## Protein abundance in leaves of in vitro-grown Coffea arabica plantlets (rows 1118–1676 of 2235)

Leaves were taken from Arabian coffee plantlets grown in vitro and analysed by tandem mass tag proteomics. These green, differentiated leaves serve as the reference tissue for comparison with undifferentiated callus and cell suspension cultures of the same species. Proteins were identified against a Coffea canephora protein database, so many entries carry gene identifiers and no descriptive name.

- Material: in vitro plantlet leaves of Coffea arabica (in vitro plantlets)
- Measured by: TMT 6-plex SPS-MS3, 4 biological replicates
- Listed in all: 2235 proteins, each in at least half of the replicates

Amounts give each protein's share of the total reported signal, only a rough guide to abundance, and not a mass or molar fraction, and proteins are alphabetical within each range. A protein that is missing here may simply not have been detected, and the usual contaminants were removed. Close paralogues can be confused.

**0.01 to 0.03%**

| gene or accession | protein | organism |
| --- | --- | --- |
| AIP1 | DEAD-box ATP-dependent RNA helicase 56 | Oryza sativa |
| ALAAT2 | Alanine aminotransferase 2, mitochondrial | Arabidopsis thaliana |
| AOX2 | Ubiquinol oxidase 2, mitochondrial | Arabidopsis thaliana |
| At2g02050 | NADH dehydrogenase [ubiquinone] 1 beta subcomplex subunit 7 | Arabidopsis thaliana |
| CAC2 | Biotin carboxylase, chloroplastic | Arabidopsis thaliana |
| CAMF1 | Calmodulin | Fagus sylvatica |
| CDO96987 | NADH dehydrogenase [ubiquinone] 1 beta subcomplex subunit 9 |  |
| CDO97039 | Universal stress protein A-like protein |  |
| CDO97058 | Glucan endo-1,3-beta-D-glucosidase |  |
| CDO97128 |  |  |
| CDO97253 | 3-oxo-Delta(4,5)-steroid 5-beta-reductase |  |
| CDO97271 |  |  |
| CDO97329 | Probable pectin methylesterase CGR2 |  |
| CDO97339 | Probable aldo-keto reductase 1 |  |
| CDO97352 |  |  |
| CDO97386 | Beta-ureidopropionase |  |
| CDO97413 |  |  |
| CDO97418 | 14-3-3-like protein B |  |
| CDO97478 |  |  |
| CDO97577 | Ferredoxin, chloroplastic |  |
| CDO97620 | Coatomer subunit delta |  |
| CDO97623 | Phosphoribosylamine--glycine ligase, chloroplastic |  |
| CDO97658 |  |  |
| CDO97662 | Methionine S-methyltransferase |  |
| CDO97707 | Arginase 1, mitochondrial |  |
| CDO97747 |  |  |
| CDO97748 |  |  |
| CDO97756 | Glutamyl-tRNA reductase-binding protein, chloroplastic |  |
| CDO97775 |  |  |
| CDO97792 | Alanine aminotransferase 2, mitochondrial |  |
| CDO97818 | 25.3 kDa vesicle transport protein |  |
| CDO97861 |  |  |
| CDO97872 | Threonine synthase 1, chloroplastic |  |
| CDO97900 | Glyoxylate/succinic semialdehyde reductase 2, chloroplastic |  |
| CDO97901 | Heterogeneous nuclear ribonucleoprotein 1 |  |
| CDO97909 | Chaperonin CPN60-like 2, mitochondrial |  |
| CDO97915 | Transmembrane 9 superfamily member 7 |  |
| CDO97958 |  |  |
| CDO98014 | Malonate--CoA ligase |  |
| CDO98031 | Protein disulfide isomerase-like 1-6 |  |
| CDO98052 |  |  |
| CDO98105 | Eukaryotic translation initiation factor 3 subunit I |  |
| CDO98114 |  |  |
| CDO98142 | Embryo-specific protein ATS3A |  |
| CDO98174 | Protein AUXIN RESPONSE 4 |  |
| CDO98178 | Glycerol kinase |  |
| CDO98234 | Protein LOW PSII ACCUMULATION 3, chloroplastic |  |
| CDO98309 |  |  |
| CDO98335 |  |  |
| CDO98351 |  |  |
| CDO98355 |  |  |
| CDO98455 | Protein ASPARTIC PROTEASE IN GUARD CELL 1 |  |
| CDO98516 |  |  |
| CDO98551 | Subtilisin-like protease SBT2.6 |  |
| CDO98947 | Probable prolyl 4-hydroxylase 4 |  |
| CDO99002 | Stem-specific protein TSJT1 |  |
| CDO99064 | Probable prefoldin subunit 2 |  |
| CDO99114 | Transmembrane emp24 domain-containing protein p24beta3 |  |
| CDO99119 | ATP sulfurylase 4, chloroplastic |  |
| CDO99125 |  |  |
| CDO99201 |  |  |
| CDO99212 | Deacetoxyvindoline 4-hydroxylase |  |
| CDO99275 | Cyanate hydratase |  |
| CDO99285 | Eukaryotic translation initiation factor isoform 4E-2 |  |
| CDO99456 | 60S ribosomal protein L13a-3 |  |
| CDO99530 | Eukaryotic translation initiation factor 3 subunit D |  |
| CDO99583 | Proline iminopeptidase |  |
| CDO99603 | Ran-binding protein M homolog |  |
| CDO99609 | Putative secretory carrier-associated membrane protein 1 |  |
| CDO99616 | Endonuclease 4 |  |
| CDO99642 | Vesicle-associated protein 4-2 |  |
| CDO99659 | Universal stress protein PHOS34 |  |
| CDO99746 |  |  |
| CDO99841 | Dihydrolipoyllysine-residue acetyltransferase component 1 of pyruvate dehydrogenase complex, mitochondrial |  |
| CDO99902 | Diphosphomevalonate decarboxylase 2 |  |
| CDO99974 |  |  |
| CDO99987 | Cell division cycle 5-like protein |  |
| CDP00063 | Enoyl-CoA delta isomerase 1, peroxisomal |  |
| CDP00069 | UDP-glucuronic acid decarboxylase 6 |  |
| CDP00140 | Mannose-1-phosphate guanylyltransferase 1 |  |
| CDP00164 | Uncharacterized protein At4g28440 |  |
| CDP00192 |  |  |
| CDP00291 | Alpha-amylase 3, chloroplastic |  |
| CDP00372 | Vesicle transport v-SNARE 12 |  |
| CDP00396 |  |  |
| CDP00457 | Probable UDP-arabinopyranose mutase 2 |  |
| CDP00491 |  |  |
| CDP00558 | Protein CROWDED NUCLEI 4 |  |
| CDP00580 |  |  |
| CDP00642 | Glutamine--tRNA ligase |  |
| CDP00645 | Cysteine--tRNA ligase 2, cytoplasmic |  |
| CDP00647 | Chaperone protein dnaJ 15 |  |
| CDP00650 |  |  |
| CDP00719 | Vacuolar-sorting protein BRO1 |  |
| CDP00743 |  |  |
| CDP00808 | Protein ARABIDILLO 1 |  |
| CDP00815 | Pectinesterase 2 |  |
| CDP00857 |  |  |
| CDP00929 | UDP-glycosyltransferase 91C1 |  |
| CDP00938 |  |  |
| CDP00974 | Tubulin alpha chain |  |
| CDP01089 | Protein PHOSPHATE-INDUCED 1 |  |
| CDP01092 | Protein PHOSPHATE-INDUCED 1 |  |
| CDP01101 |  |  |
| CDP01112 | Isoamylase 3, chloroplastic |  |
| CDP01149 | Uncharacterized oxidoreductase At4g09670 |  |
| CDP01169 | Phosphopantothenate--cysteine ligase 2 |  |
| CDP01178 |  |  |
| CDP01315 |  |  |
| CDP01354 | Protein TIC 22, chloroplastic |  |
| CDP01418 |  |  |
| CDP01438 | PLAT domain-containing protein 1 |  |
| CDP01487 | Haloacid dehalogenase-like hydrolase domain-containing protein At4g39970 |  |
| CDP01584 | UDP-glycosyltransferase 91A1 |  |
| CDP01668 | Probable LRR receptor-like serine/threonine-protein kinase At1g56130 |  |
| CDP01683 | Glutamate decarboxylase |  |
| CDP01751 | Thioredoxin reductase 2 |  |
| CDP01780 |  |  |
| CDP01838 | Phospholipase D delta |  |
| CDP01868 | 3-dehydroquinate synthase, chloroplastic |  |
| CDP01880 | 26S proteasome non-ATPase regulatory subunit 4 homolog |  |
| CDP01980 | Proteasome subunit beta type-1 |  |
| CDP01996 | Soluble inorganic pyrophosphatase 4 |  |
| CDP01999 | Phenylcoumaran benzylic ether reductase PT1 |  |
| CDP02004 |  |  |
| CDP02029 | Succinate dehydrogenase [ubiquinone] flavoprotein subunit 1, mitochondrial |  |
| CDP02057 |  |  |
| CDP02191 |  |  |
| CDP02222 | 40S ribosomal protein S9-1 |  |
| CDP02226 | Protease Do-like 8, chloroplastic |  |
| CDP02247 | KH domain-containing protein HEN4 |  |
| CDP02389 |  |  |
| CDP02434 |  |  |
| CDP02516 |  |  |
| CDP02646 |  |  |
| CDP02648 |  |  |
| CDP02716 | Pyridoxal kinase |  |
| CDP02722 | ATP-dependent Clp protease proteolytic subunit 3, chloroplastic |  |
| CDP02802 | Dolichyl-diphosphooligosaccharide--protein glycosyltransferase 48 kDa subunit |  |
| CDP02823 | Outer envelope pore protein 24A, chloroplastic |  |
| CDP02926 | Diacylglycerol kinase 4 |  |
| CDP02978 | 3-oxoacyl-[acyl-carrier-protein] synthase 3 B, chloroplastic |  |
| CDP03021 | Villin-4 |  |
| CDP03046 | 3-oxoacyl-[acyl-carrier-protein] synthase II, chloroplastic |  |
| CDP03195 |  |  |
| CDP03199 |  |  |
| CDP03275 | Dolichyl-diphosphooligosaccharide--protein glycosyltransferase subunit STT3A |  |
| CDP03552 | Protease Do-like 2, chloroplastic |  |
| CDP03565 | NPL4-like protein 2 |  |
| CDP03573 |  |  |
| CDP03586 | Probable plastidic glucose transporter 3 |  |
| CDP03602 | Probable glutathione peroxidase 4 |  |
| CDP03630 | RAN GTPase-activating protein 2 |  |
| CDP03689 |  |  |
| CDP03706 |  |  |
| CDP03757 | Uncharacterized protein At1g03900 |  |
| CDP03794 | Nuclear transport factor 2 |  |
| CDP03832 | Chaperonin CPN60-2, mitochondrial |  |
| CDP03848 | 3-ketoacyl CoA thiolase 1, peroxisomal |  |
| CDP03934 | Peptidyl-prolyl cis-trans isomerase FKBP15-1 |  |
| CDP03962 |  |  |
| CDP03970 |  |  |
| CDP04065 | Peroxidase 4 |  |
| CDP04128 |  |  |
| CDP04172 | Peptide chain release factor PrfB1, chloroplastic |  |
| CDP04175 | Calreticulin-3 |  |
| CDP04197 | Probable eukaryotic translation initiation factor 5-1 |  |
| CDP04260 | Protein ILITYHIA |  |
| CDP04321 |  |  |
| CDP04404 |  |  |
| CDP04423 |  |  |
| CDP04471 |  |  |
| CDP04484 |  |  |
| CDP04718 | Alcohol dehydrogenase 1 |  |
| CDP04827 | Pleiotropic drug resistance protein 1 |  |
| CDP04938 | D-xylose-proton symporter-like 2 |  |
| CDP04941 | Protein EXPORTIN 1A |  |
| CDP04950 |  |  |
| CDP04959 |  |  |
| CDP05010 | Probable 6-phosphogluconolactonase 4, chloroplastic |  |
| CDP05040 | Protein phosphatase 2C 57 |  |
| CDP05045 |  |  |
| CDP05070 | Protein BOBBER 1 |  |
| CDP05076 | Glutamate synthase |  |
| CDP05125 | Anthocyanidin 5,3-O-glucosyltransferase |  |
| CDP05164 | BAHD acyltransferase DCR |  |
| CDP05193 | Tubulin beta-8 chain |  |
| CDP05266 | Probable fructokinase-6, chloroplastic |  |
| CDP05293 |  |  |
| CDP05378 | ATP-dependent 6-phosphofructokinase 3 |  |
| CDP05480 | Probable glucan 1,3-alpha-glucosidase |  |
| CDP05567 | Probable L-gulonolactone oxidase 6 |  |
| CDP05604 |  |  |
| CDP05748 | Polyadenylate-binding protein RBP45 |  |
| CDP05775 | Chloroplastic lipocalin |  |
| CDP05796 |  |  |
| CDP05814 |  |  |
| CDP05833 | Probable NAD(P)H dehydrogenase (quinone) FQR1-like 1 |  |
| CDP05845 | Ubiquitin carboxyl-terminal hydrolase 14 |  |
| CDP05950 |  |  |
| CDP05978 | Sodium/calcium exchanger NCL1 |  |
| CDP06001 |  |  |
| CDP06008 | EP1-like glycoprotein 2 |  |
| CDP06058 | Trifunctional UDP-glucose 4,6-dehydratase/UDP-4-keto-6-deoxy-D-glucose 3,5-epimerase/UDP-4-keto-L-rhamnose-reductase RHM1 |  |
| CDP06133 | Transmembrane 9 superfamily member 12 |  |
| CDP06144 | Ras-related protein RABB1c |  |
| CDP06146 | Subtilisin-like protease SBT5.3 |  |
| CDP06216 | AIG2-like protein D |  |
| CDP06301 |  |  |
| CDP06309 | 3-oxoacyl-[acyl-carrier-protein] synthase I, chloroplastic |  |
| CDP06352 |  |  |
| CDP06388 | Protein FATTY ACID EXPORT 3, chloroplastic |  |
| CDP06403 |  |  |
| CDP06414 |  |  |
| CDP06424 |  |  |
| CDP06462 | AMP deaminase |  |
| CDP06465 | Bifunctional monothiol glutaredoxin-S16, chloroplastic |  |
| CDP06551 | Universal stress protein PHOS32 |  |
| CDP06553 | Probable glutathione S-transferase |  |
| CDP06637 | Short-chain dehydrogenase TIC 32 B, chloroplastic |  |
| CDP06645 |  |  |
| CDP06650 |  |  |
| CDP06651 | Ras-related protein RAB1BV |  |
| CDP06656 | Diaminopimelate epimerase, chloroplastic |  |
| CDP06686 |  |  |
| CDP06805 |  |  |
| CDP06826 |  |  |
| CDP06846 |  |  |
| CDP06849 | Beta-xylosidase/alpha-L-arabinofuranosidase 2 |  |
| CDP06955 | Peptidyl-prolyl cis-trans isomerase CYP71 |  |
| CDP07006 | Protein argonaute 5 |  |
| CDP07012 | Serine carboxypeptidase-like 51 |  |
| CDP07038 | ADP-ribosylation factor-like protein 8c |  |
| CDP07054 |  |  |
| CDP07142 | Probable acyl-CoA dehydrogenase IBR3 |  |
| CDP07149 | Protein disulfide-isomerase 5-1 |  |
| CDP07208 | ABC transporter E family member 2 |  |
| CDP07235 |  |  |
| CDP07352 |  |  |
| CDP07415 | ATP sulfurylase 2 |  |
| CDP07417 | Filament-like plant protein 4 |  |
| CDP07452 | Probable cysteine protease RD19C |  |
| CDP07496 | Eugenol synthase 1 |  |
| CDP07526 | Glucose-6-phosphate isomerase, cytosolic |  |
| CDP07540 |  |  |
| CDP07689 | Zinc finger CCCH domain-containing protein 14 |  |
| CDP07745 |  |  |
| CDP07763 |  |  |
| CDP07877 |  |  |
| CDP07926 | 3-isopropylmalate dehydrogenase 2, chloroplastic |  |
| CDP07952 | protein SLOW GREEN 1, chloroplastic |  |
| CDP07999 | D-3-phosphoglycerate dehydrogenase 1, chloroplastic |  |
| CDP08090 | 2-alkenal reductase (NADP(+)-dependent) |  |
| CDP08359 | GTP-binding protein YPTM2 |  |
| CDP08445 | Ubiquitin |  |
| CDP08624 | Heterogeneous nuclear ribonucleoprotein Q |  |
| CDP08637 | Cytochrome b5 |  |
| CDP08640 |  |  |
| CDP08675 | Dynamin-related protein 5A |  |
| CDP08764 | 60S ribosomal protein L9 |  |
| CDP08765 |  |  |
| CDP08773 | CAAX prenyl protease 1 homolog |  |
| CDP08801 | Probable glycerol-3-phosphate acyltransferase 8 |  |
| CDP08841 |  |  |
| CDP08846 |  |  |
| CDP08853 | Bifunctional protein FolD 4, chloroplastic |  |
| CDP08856 | Phosphomannomutase |  |
| CDP08863 |  |  |
| CDP08933 |  |  |
| CDP08934 | 40S ribosomal protein S23 |  |
| CDP09007 |  |  |
| CDP09009 |  |  |
| CDP09097 | Protein TOC75-3, chloroplastic |  |
| CDP09137 | Cytosolic enolase 3 |  |
| CDP09157 | Beta-xylosidase/alpha-L-arabinofuranosidase 2 |  |
| CDP09177 | Pleckstrin homology domain-containing protein 1 |  |
| CDP09194 | Pyridoxal 5'-phosphate synthase subunit PDX1.3 |  |
| CDP09262 |  |  |
| CDP09290 | RNA-binding protein Y14A |  |
| CDP09355 |  |  |
| CDP09397 |  |  |
| CDP09418 |  |  |
| CDP09482 |  |  |
| CDP09493 |  |  |
| CDP09524 | Cystathionine beta-lyase, chloroplastic |  |
| CDP09742 | Serine/threonine-protein kinase BSK7 |  |
| CDP09747 | Probable phospholipid hydroperoxide glutathione peroxidase |  |
| CDP09755 |  |  |
| CDP09783 | Elicitor-responsive protein 3 |  |
| CDP09803 | Plant UBX domain-containing protein 9 |  |
| CDP09938 |  |  |
| CDP09978 |  |  |
| CDP09987 |  |  |
| CDP10132 | Enoyl-[acyl-carrier-protein] reductase |  |
| CDP10297 | Probable aldo-keto reductase 2 |  |
| CDP10303 | Probable aldo-keto reductase 2 |  |
| CDP10310 |  |  |
| CDP10363 | UDP-glycosyltransferase 92A1 |  |
| CDP10449 |  |  |
| CDP10519 | Adenylate kinase 5, chloroplastic |  |
| CDP10535 | Probable beta-D-xylosidase 2 |  |
| CDP10579 | MD-2-related lipid-recognition protein ROSY1 |  |
| CDP10586 | 33 kDa ribonucleoprotein, chloroplastic |  |
| CDP10625 | Ubiquitin-conjugating enzyme E2 variant 1D |  |
| CDP10753 |  |  |
| CDP10762 | Cyprosin |  |
| CDP10931 | Mitochondrial import inner membrane translocase subunit Tim9 |  |
| CDP10971 |  |  |
| CDP11071 | 60S ribosomal protein L6-3 |  |
| CDP11096 | Callose synthase 9 |  |
| CDP11143 |  |  |
| CDP11164 | Beta-galactosidase 9 |  |
| CDP11240 |  |  |
| CDP11250 | Glycine cleavage system H protein 2, mitochondrial |  |
| CDP11305 | Small ubiquitin-related modifier 1 |  |
| CDP11480 | 14-3-3 protein 10 |  |
| CDP11493 | Aspartyl protease AED3 |  |
| CDP11509 | NADPH--cytochrome P450 reductase |  |
| CDP11711 | 26S proteasome non-ATPase regulatory subunit 13 homolog A |  |
| CDP11816 | Peroxisome biogenesis protein 22 |  |
| CDP11872 |  |  |
| CDP11942 | UDP-sugar pyrophosphorylase |  |
| CDP11952 |  |  |
| CDP12041 | Puromycin-sensitive aminopeptidase |  |
| CDP12073 | 2-C-methyl-D-erythritol 2,4-cyclodiphosphate synthase, chloroplastic |  |
| CDP12110 |  |  |
| CDP12126 | Protein STABILIZED1 |  |
| CDP12197 | ABC transporter F family member 3 |  |
| CDP12209 | Plant UBX domain-containing protein 10 |  |
| CDP12216 |  |  |
| CDP12237 | Probable inactive purple acid phosphatase 27 |  |
| CDP12253 |  |  |
| CDP12402 |  |  |
| CDP12403 |  |  |
| CDP12459 |  |  |
| CDP12590 | Berberine bridge enzyme-like 21 |  |
| CDP12606 | Alpha-glucosidase |  |
| CDP12706 | Quinolinate synthase, chloroplastic |  |
| CDP12896 |  |  |
| CDP12922 | Protein ACTIVITY OF BC1 COMPLEX KINASE 8, chloroplastic |  |
| CDP13014 |  |  |
| CDP13203 | AP-1 complex subunit mu-2 |  |
| CDP13257 |  |  |
| CDP13320 | NADH dehydrogenase [ubiquinone] flavoprotein 1, mitochondrial |  |
| CDP13337 | REF/SRPP-like protein At1g67360 |  |
| CDP13346 | Non-specific lipid transfer protein GPI-anchored 1 |  |
| CDP13409 | Exocyst complex component SEC10b |  |
| CDP13468 |  |  |
| CDP13483 |  |  |
| CDP13525 |  |  |
| CDP13608 | Peptidyl-prolyl cis-trans isomerase CYP59 |  |
| CDP13669 | Uridine kinase-like protein 1, chloroplastic |  |
| CDP13717 | Fasciclin-like arabinogalactan protein 1 |  |
| CDP13752 | Protein SRC2 |  |
| CDP13766 | Acyl-CoA--sterol O-acyltransferase 1 |  |
| CDP13772 | Syntaxin-52 |  |
| CDP13874 |  |  |
| CDP14036 |  |  |
| CDP14134 | Zeatin O-glucosyltransferase |  |
| CDP14148 | Putative calcium-transporting ATPase 11, plasma membrane-type |  |
| CDP14214 | L-galactono-1,4-lactone dehydrogenase, mitochondrial |  |
| CDP14232 |  |  |
| CDP14244 | YTH domain-containing protein ECT2 |  |
| CDP14259 |  |  |
| CDP14280 | DEAD-box ATP-dependent RNA helicase 37 |  |
| CDP14328 | Photosynthetic NDH subunit of subcomplex B 2, chloroplastic |  |
| CDP14332 | 3-oxoacyl-[acyl-carrier-protein] reductase, chloroplastic |  |
| CDP14414 |  |  |
| CDP14501 |  |  |
| CDP14514 | Protein HIGH CHLOROPHYLL FLUORESCENCE PHENOTYPE 244, chloroplastic |  |
| CDP14521 |  |  |
| CDP14545 | V-type proton ATPase subunit B2 |  |
| CDP14822 | Probable protein phosphatase 2C 10 |  |
| CDP14990 | Mitochondrial import inner membrane translocase subunit TIM8 |  |
| CDP15034 | Nucleoside diphosphate kinase 2, chloroplastic |  |
| CDP15126 |  |  |
| CDP15130 |  |  |
| CDP15222 | ABC transporter I family member 21 |  |
| CDP15236 | Intermediate cleaving peptidase 55, mitochondrial |  |
| CDP15310 | Carotene epsilon-monooxygenase, chloroplastic |  |
| CDP15319 | Eukaryotic initiation factor 4A-III homolog |  |
| CDP15321 |  |  |
| CDP15408 | Cell division protein FtsZ homolog 2-2, chloroplastic |  |
| CDP15416 |  |  |
| CDP15510 | Long chain acyl-CoA synthetase 7, peroxisomal |  |
| CDP15567 | Serine/threonine-protein phosphatase BSL3 |  |
| CDP15756 |  |  |
| CDP15766 | Succinate dehydrogenase [ubiquinone] iron-sulfur subunit 2, mitochondrial |  |
| CDP15862 | Uncharacterized protein At4g28440 |  |
| CDP15881 | Prohibitin-1, mitochondrial |  |
| CDP15949 | Aspartate aminotransferase, mitochondrial |  |
| CDP16017 |  |  |
| CDP16100 |  |  |
| CDP16105 |  |  |
| CDP16139 | BURP domain-containing protein 3 |  |
| CDP16167 |  |  |
| CDP16244 | Thaumatin-like protein |  |
| CDP16337 | Nascent polypeptide-associated complex subunit alpha-like protein |  |
| CDP16371 |  |  |
| CDP16397 |  |  |
| CDP16502 | Putative late blight resistance protein homolog R1A-10 |  |
| CDP16534 | Probable DNA gyrase subunit A, chloroplastic/mitochondrial |  |
| CDP16695 | Mitochondrial import receptor subunit TOM20 |  |
| CDP16732 |  |  |
| CDP16734 | Aspartokinase 1, chloroplastic |  |
| CDP16738 |  |  |
| CDP16744 | Cytochrome b-c1 complex subunit Rieske, mitochondrial |  |
| CDP16758 | Acetyl-coenzyme A synthetase, chloroplastic/glyoxysomal |  |
| CDP16760 |  |  |
| CDP16812 | Red chlorophyll catabolite reductase, chloroplastic |  |
| CDP16867 |  |  |
| CDP16968 | DEAD-box ATP-dependent RNA helicase 35 |  |
| CDP17037 | Protoporphyrinogen oxidase, chloroplastic |  |
| CDP17051 | Long chain acyl-CoA synthetase 6, peroxisomal |  |
| CDP17053 | Stachyose synthase |  |
| CDP17055 |  |  |
| CDP17067 |  |  |
| CDP17112 |  |  |
| CDP17114 |  |  |
| CDP17189 |  |  |
| CDP17223 | Protein TPR1 |  |
| CDP17353 | Serine/threonine-protein phosphatase PP2A-4 catalytic subunit |  |
| CDP17360 | Serine carboxypeptidase-like 18 |  |
| CDP17582 | Transportin-1 |  |
| CDP17587 |  |  |
| CDP17645 | NADH--cytochrome b5 reductase 1 |  |
| CDP17670 |  |  |
| CDP17749 | Glutamate--tRNA ligase, cytoplasmic |  |
| CDP17809 | Probable carboxylesterase 8 |  |
| CDP17811 | DExH-box ATP-dependent RNA helicase DExH12 |  |
| CDP17899 | Chorismate mutase 2 |  |
| CDP17953 |  |  |
| CDP17956 | Subtilisin-like protease SBT3 |  |
| CDP17972 |  |  |
| CDP18159 |  |  |
| CDP18248 | Lon protease homolog, mitochondrial |  |
| CDP18351 |  |  |
| CDP18357 | Indole-3-acetic acid-amido synthetase GH3.17 |  |
| CDP18358 |  |  |
| CDP18359 | Indole-3-acetic acid-amido synthetase GH3.17 |  |
| CDP18382 | Superoxide dismutase |  |
| CDP18434 |  |  |
| CDP18482 |  |  |
| CDP18534 | Binding partner of ACD11 1 |  |
| CDP18648 | Probable galactinol--sucrose galactosyltransferase 2 |  |
| CDP18652 |  |  |
| CDP18783 | DNA mismatch repair protein MSH6 |  |
| CDP18868 |  |  |
| CDP18884 |  |  |
| CDP18904 | Nitrile-specifier protein 5 |  |
| CDP18962 |  |  |
| CDP19122 |  |  |
| CDP19123 |  |  |
| CDP19154 | Pyruvate dehydrogenase E1 component subunit beta-3, chloroplastic |  |
| CDP19155 | Outer envelope pore protein 37, chloroplastic |  |
| CDP19204 | Magnesium-chelatase subunit ChlH, chloroplastic |  |
| CDP19299 | Alpha-N-acetylglucosaminidase |  |
| CDP19477 | Trans-cinnamate 4-monooxygenase |  |
| CDP19642 |  |  |
| CDP19676 | Calcium-dependent protein kinase SK5 |  |
| CDP19826 |  |  |
| CDP19989 |  |  |
| CDP20021 | Outer envelope pore protein 16-3, chloroplastic/mitochondrial |  |
| CDP20044 | Glycine-rich RNA-binding protein 3, mitochondrial |  |
| CDP20082 | Phosphoribosylformylglycinamidine cyclo-ligase, chloroplastic |  |
| CDP20151 | Cytosolic sulfotransferase 15 |  |
| CDP20217 |  |  |
| CDP20451 | Cytochrome P450 71A4 |  |
| CDP20511 | Subtilisin-like protease SBT1.4 |  |
| CDP20620 | Probable linoleate 9S-lipoxygenase 5 |  |
| CDP20710 | PTI1-like tyrosine-protein kinase 3 |  |
| CDP20822 | Kunitz trypsin inhibitor 5 |  |
| CDP20926 |  |  |
| CDP21074 |  |  |
| CDP21095 | 60S ribosomal protein L30 |  |
| CDP21199 | Berberine bridge enzyme-like 21 |  |
| CDP21374 |  |  |
| CDP21592 | DNA damage-binding protein 1 |  |
| DXMT | 3,7-dimethylxanthine N-methyltransferase | Coffea arabica |
| EGY3 | Probable zinc metalloprotease EGY3, chloroplastic | Oryza sativa |
| GAPN | NADP-dependent glyceraldehyde-3-phosphate dehydrogenase | Pisum sativum |
| GSA1 | Glutamate-1-semialdehyde 2,1-aminomutase, chloroplastic | Glycine max |
| MAGO2 | Protein mago nashi homolog 2 | Oryza sativa |
| MTHFR2 | Methylenetetrahydrofolate reductase (NADH) 2 | Arabidopsis thaliana |
| NAD9 | NADH dehydrogenase [ubiquinone] iron-sulfur protein 3 | Beta trigyna |
| ndhJ | NAD(P)H-quinone oxidoreductase subunit J, chloroplastic | Coffea arabica |
| O24339 | Catalase | Soldanella alpina |
| O81983 | Serine--tRNA ligase | Helianthus annuus |
| P00066 | Cytochrome c | Nigella damascena |
| P34783 | Glyceraldehyde-3-phosphate dehydrogenase | Atriplex nummularia |
| P81664 | Phosphoribulokinase | Pinus pinaster |
| PGIC1 | Glucose-6-phosphate isomerase, cytosolic 1 | Clarkia xantiana |
| PGM1 | Phosphoglucomutase, cytoplasmic | Populus tremula |
| PME2 | Pectinesterase 2 | Arabidopsis thaliana |
| RABD2B | Ras-related protein RABD2b | Arabidopsis thaliana |
| rbcL | Ribulose bisphosphate carboxylase large chain | Piper cenocladum |
| rbcL | Ribulose bisphosphate carboxylase large chain | Watsonia angusta |
| RP-P0 | Large ribosomal subunit protein uL10 | Zea mays |
| SAM3 | S-adenosylmethionine synthase 3 | Petunia hybrida |
| TUFB1 | Elongation factor Tu, chloroplastic | Glycine max |
| VHA-d2 | V-type proton ATPase subunit d2 | Arabidopsis thaliana |
| YMF19 | Putative ATP synthase protein YMF19 | Helianthus annuus |

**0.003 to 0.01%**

| gene or accession | description | matched species |
| --- | --- | --- |
| CDO96854 | Protein HIGH CHLOROPHYLL FLUORESCENCE PHENOTYPE 173, chloroplastic |  |
| CDO96859 |  |  |
| CDO97682 |  |  |
| CDO97969 | Hexokinase-1 |  |
| CDO98005 |  |  |
| CDO98072 | Nuclear pore complex protein NUP50A |  |
| CDO98786 | Calmodulin-binding transcription activator 5 |  |
| CDO99817 |  |  |
| CDP00008 | Serine/arginine-rich splicing factor RS2Z33 |  |
| CDP00451 | Probable 6-phosphogluconolactonase 3, chloroplastic |  |
| CDP00781 | Non-functional target of rapamycin complex subunit LST8-2 |  |
| CDP01044 | DNA oxidative demethylase ALKBH2 |  |
| CDP01900 | Naringenin,2-oxoglutarate 3-dioxygenase |  |
| CDP02011 | Cell division control protein 48 homolog D |  |
| CDP02098 | Monodehydroascorbate reductase 4, peroxisomal |  |
| CDP02278 |  |  |
| CDP02505 |  |  |
| CDP04034 | Probable LRR receptor-like serine/threonine-protein kinase At1g06840 |  |
| CDP04238 | Probable inactive UDP-arabinopyranose mutase 2 |  |
| CDP04465 | Short-chain dehydrogenase/reductase SDRA |  |
| CDP05074 |  |  |
| CDP05292 |  |  |
| CDP05352 | Splicing factor-like protein 1 |  |
| CDP05633 |  |  |
| CDP05848 | Vesicle-associated protein 4-1 |  |
| CDP06032 | Gamma-glutamyl hydrolase 2 |  |
| CDP06248 | Cytochrome P450 98A3 |  |
| CDP06380 | Serine/threonine-protein kinase STN8, chloroplastic |  |
| CDP06507 |  |  |
| CDP06904 | Uncharacterized protein At2g27730, mitochondrial |  |
| CDP07125 | Probable pyridoxal 5'-phosphate synthase subunit PDX2 |  |
| CDP07923 |  |  |
| CDP09126 | 17.5 kDa class I heat shock protein |  |
| CDP09138 |  |  |
| CDP10022 |  |  |
| CDP10191 |  |  |
| CDP10471 | Phosphoenolpyruvate phosphatase |  |
| CDP10541 |  |  |
| CDP11230 | Phosphatase IMPL1, chloroplastic |  |
| CDP11531 | DNA repair RAD52-like protein 1, mitochondrial |  |
| CDP14135 | Zeatin O-glucosyltransferase |  |
| CDP14353 |  |  |
| CDP14621 | Eukaryotic translation initiation factor 3 subunit H |  |
| CDP15639 |  |  |
| CDP15849 |  |  |
| CDP15958 | Ras-related protein Rab11D |  |
| CDP16637 | Very-long-chain 3-oxoacyl-CoA reductase 1 |  |
| CDP17305 |  |  |
| CDP18001 | Phosphoribosylformylglycinamidine cyclo-ligase, chloroplastic |  |
| CDP19530 | 4-hydroxy-tetrahydrodipicolinate synthase, chloroplastic |  |
| CDP19750 |  |  |
| CDP21760 | Deaminated glutathione amidase, chloroplastic/cytosolic |  |
| CDP21826 |  |  |
| GAPC | Glyceraldehyde-3-phosphate dehydrogenase, cytosolic | Ranunculus acris |
| GOLS4 | Galactinol synthase 4 | Arabidopsis thaliana |
| P12782 | Phosphoglycerate kinase, chloroplastic | Triticum aestivum |
| rbcL | Ribulose bisphosphate carboxylase large chain | Carica papaya |